## menF Isochorismate synthase MenF in Escherichia coli [P38051]

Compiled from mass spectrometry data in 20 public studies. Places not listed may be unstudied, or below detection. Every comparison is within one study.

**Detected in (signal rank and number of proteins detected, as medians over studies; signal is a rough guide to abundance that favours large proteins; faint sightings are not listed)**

* cultured cells (Escherichia coli with Escherichia virus T7) | rank 1000 of 2700 (1 study)
* cultured cells | rank 1200 of 2200 (17 studies, middle half 1100 to 1400)

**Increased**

* hfq deletion vs wild type, in Escherichia coli K-12 MG1655 cells grown in Gutnick minimal medium and nitrogen-starved for 24 h: 1.3x (n=3)
* tusA deletion vs wild type, in Escherichia coli BW25113 cells grown anaerobically in LB with nitrate: 1.6x (n=3)